== Mus musculus Flcn (Folliculin) [Q8QZS3] ==

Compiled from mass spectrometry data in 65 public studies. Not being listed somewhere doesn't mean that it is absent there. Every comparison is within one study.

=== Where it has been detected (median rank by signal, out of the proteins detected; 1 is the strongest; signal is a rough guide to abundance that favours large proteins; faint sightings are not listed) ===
  liver sinusoidal endothelial cells — #1900 of 6500 (1 study)
  ML-1 cells — #2500 of 7000 (1 study)
  skin fibroblasts — #2400 of 5400 (1 study)
  N9 microglia — #2700 of 6300 (1 study)
  round spermatids — #3000 of 7000 (1 study)
  kidney tubules — #2800 of 6100 (2 studies, 2600 to 2900)
  full-grown oocytes — #2400 of 4200 (1 study)
  IMG microglial cells — #3500 of 7700 (2 studies, 3300 to 3800)
  mini-oocytes — #3200 of 6000 (1 study)
  spermatogonia — #3500 of 7300 (1 study)
  late 1-cell embryo — #3000 of 5200 (2 studies, 3000 to 3100)
  immortalized bone marrow-derived macrophages — #3400 of 6300 (1 study)
  spermatocytes — #3600 of 7000 (1 study)
  primary neurons — #4300 of 9200 (1 study)
  embryonic stem cells — #4000 of 7200 (4 studies, 3600 to 5300)
  bone marrow-derived macrophages — #4000 of 7100 (4 studies, 3600 to 4400)
  MII oocytes — #3500 of 5200 (2 studies, 3400 to 3500)
  late 2-cell embryo — #3500 of 5200 (2 studies, 3400 to 3600)
  B16-F10 cells — #4300 of 7400 (1 study)
  BV-2 cells — #4000 of 6200 (3 studies, 3500 to 4300)
  NSC-34 cells — #4100 of 6300 (1 study)
  CD8+ T cells — #4500 of 7700 (3 studies, 4200 to 4800)
  testis — #5000 of 9500 (2 studies, 3300 to 6700)
  pluripotent stem cells — #4500 of 7000 (1 study)
  RAW264.7 cells — #4200 of 6200 (1 study)
  brown adipose tissue — #4800 of 7900 (1 study)
  cortical astrocytes — #4400 of 6500 (1 study)
  embryonic fibroblasts — #4600 of 6900 (5 studies, 3400 to 5900)
  cultured microglia — #4700 of 7000 (1 study)
  blood progenitor cells — #5300 of 8300 (1 study)
  visceral adipose tissue — #5500 of 8700 (1 study)
  subcutaneous adipose tissue — #5500 of 8700 (1 study)
  podocytes — #5100 of 7400 (1 study)
  spinal cord macrophages — #5500 of 8400 (1 study)
  brain — #7100 of 11000 (1 study)
  kidney — #7200 of 11000 (1 study)

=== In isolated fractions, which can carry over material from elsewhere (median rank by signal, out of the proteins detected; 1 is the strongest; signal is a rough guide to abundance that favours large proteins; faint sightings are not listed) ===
  brain endothelial cells, extracellular vesicles — #620 of 4900 (1 study)

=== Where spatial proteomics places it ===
  cytoplasm — liver

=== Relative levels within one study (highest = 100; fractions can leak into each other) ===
  BV-2 cells 100, cultured microglia 49, microglia 21

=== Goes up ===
  primary B cells from mouse lymph nodes, activated in culture; LPS + IL-4 stimulation vs naive: 2× (n=3)
  cytoplasmic fraction of bone marrow cells from INR leukemic mice co-cultured with bone marrow endothelial cells; Compound 27 Elovl1 inhibitor (5 days) vs vehicle: 2× (n=3)
  membrane fraction of bone marrow cells from INR leukemic mice co-cultured with bone marrow endothelial cells; Compound 27 Elovl1 inhibitor (7 days) vs vehicle: 2.7× (n=3)
  CD8+ T cells from wild-type mice; CD3/CD28 stimulation for 48 h vs not stimulated, Foxk1 knockout: 1.8× (n=4)
  immortalized mouse embryonic fibroblasts; Lonp1 siRNA knockdown (48 h) vs non-targeting siRNA: quantified only in LONP1 KD (n=3)
  mouse embryonic stem cell-derived gastruloids; 72 h vs 0 h: 1.5× (n=3)
  medium conditioned for 24 h by gonadal white adipose tissue adipocytes from high-fat-diet-fed mice; medium from Atg7 knockout adipocytes vs medium from wild type adipocytes, both on high-fat diet: 1.5× (n=4)
  mouse embryonic fibroblast (MEF) cells; osmotic stress (sucrose 450 mosm/L, 24 h) vs control medium, both mock transfected: 2.1× (n=5)
  mouse embryonic fibroblast (MEF) cells; osmotic stress (sucrose 450 mosm/L, 24 h) vs control medium, both Bpgm knockdown: 3.2× (n=5)
  pancreatic islets of female mice; beta-cell Vps41 knockout vs floxed control: 2.6× (n=3)
  mouse RAW264.7 macrophage cell line; IFN-γ and LPS (24 h) vs untreated: 2× (n=3, technical repeats)
  sorted male germ cells from mouse testis; early pachytene vs zygotene spermatocytes: 1.7× (n=3)

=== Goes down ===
  mouse embryonic fibroblasts and early iPSC colonies during reprogramming with Yamanaka factors; CYLD-deficient vs wild-type, day 3 of reprogramming: quantified only in WT day 3 (n=3)
  mouse embryonic stem cells (E14TG2a) differentiated towards epiblast-like cells; 48 h of epiblast-like cell induction vs untreated: 1.6× (n=4)
  mouse embryonic stem cells (E14TG2a) differentiated towards epiblast-like cells; 72 h of epiblast-like cell induction vs untreated: 1.9× (n=4)
  mouse E14Tg2a embryonic stem cells; serum/LIF steady state vs 2iL ground state: 2.5× (n=3)
  mouse E14Tg2a embryonic stem cells; epiblast-like stem cells (72 h) vs 2iL ground state: 2.7× (n=3)
  mouse E14Tg2a embryonic stem cells; 2iL to serum/LIF for 1 day vs 2iL: 1.9× (n=3)
  mouse E14Tg2a embryonic stem cells; 2iL to serum/LIF for 3 days vs 2iL: 2.5× (n=3); this study has 3 more such comparisons
  liver of mice; CDAHFD vs regular chow: 1.7× (n=6)
  quiescent primary lung fibroblasts from mice, grown to confluence in culture; 32 °C vs 37 °C, both in 350 mOsm/l medium: 1.6× (n=2)
  mouse macrophages in culture; Neisseria OMVs (50 µg/mL, 24 h) vs PBS: 2.5× (n=3)
  oocyte-like cells (mini-oocytes) induced in culture from mouse embryonic stem cells vs fully grown oocytes collected from ovaries of mice; 8F mini-oocytes (day 21) vs in vivo fully grown oocytes: 1.6× (n=3)
  sorted male germ cells from mouse testis; round spermatids vs late diplotene spermatocytes: 1.7× (n=3)
  sorted male germ cells from mouse testis; zygotene vs leptotene spermatocytes: 1.9× (n=3)

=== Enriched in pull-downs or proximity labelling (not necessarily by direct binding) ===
  anti-HA pull-downs from immortalized mouse embryonic fibroblasts; LysoTag lysosome IP vs mock IP, wild-type VPS35: 12× (n=6)
  anti-HA pull-downs from immortalized mouse embryonic fibroblasts; LysoTag lysosome IP vs mock IP, VPS35 D620N: 11× (n=6)

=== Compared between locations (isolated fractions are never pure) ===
  FACS-sorted cells from mouse embryonic stem cell-derived gastruloids; BFP-positive vs reporter-negative cells: quantified only in BFP-positive (n=3)

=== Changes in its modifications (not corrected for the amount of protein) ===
  S302 phosphorylation (Q8QZS3): mouse embryonic stem cells grown in SILAC medium; etoposide (0.5 µM, 4 h) vs untreated: 4.5× higher (n=2)
  S571 phosphorylation (Q8QZS3): ULK1/ULK2 double knockout mouse embryonic fibroblasts; HBSS starvation (1 h) vs fed DMEM, in ULK1-re-expressing cells: 1.5× higher (n=5)
  S62 phosphorylation (Q8QZS3): mouse 3T3-L1 adipocytes differentiated in culture; insulin (100 nM, 10 min) vs no insulin, in dexamethasone-treated cells: 2.1× higher (n=4)
  S62 phosphorylation (Q8QZS3): mouse 3T3-L1 adipocytes differentiated in culture; chronic insulin vs untreated, both insulin-stimulated: 2× lower (n=4)
  S62 phosphorylation (Q8QZS3): mouse 3T3-L1 adipocytes differentiated in culture; dexamethasone vs untreated, both insulin-stimulated: 1.5× lower (n=4)
  S62 phosphorylation (Q8QZS3): mouse 3T3-L1 adipocytes differentiated in culture; dexamethasone vs untreated, both unstimulated: 2.6× lower (n=4)
  S62 phosphorylation (Q8QZS3): quiescent primary lung fibroblasts from mice, grown to confluence in culture; 450 mOsm/l medium vs 350 mOsm/l control, both at 37 °C: 1.5× higher (n=2)
  S62 phosphorylation (Q8QZS3): mouse NIH3T3 cell clones stably expressing human Erk1; day 3 vs day 1 after plating, Erk1 R84H: 2.2× higher (n=3)
  S62 phosphorylation (Q8QZS3): mouse NMuMG mammary epithelial cells stably expressing the indicated construct; Fgfr2 lacking exon 18 fused to Bicc1 vs full-length Fgfr2 fused to Bicc1: 1.6× lower (n=3)
  S71 phosphorylation (Q8QZS3): mouse 3T3-L1 adipocytes differentiated in culture; insulin (100 nM, 10 min) vs no insulin, in dexamethasone-treated cells: 3× higher (n=4)
  S71 phosphorylation (Q8QZS3): mouse 3T3-L1 adipocytes differentiated in culture; dexamethasone vs untreated, both unstimulated: 3.8× lower (n=4)
  T313 phosphorylation (Q8QZS3): hippocampus of adult male C57BL/6N mice; pilocarpine-induced status epilepticus vs mock treatment, both 4 h after, diazepam given to both: 1.4× higher (n=4)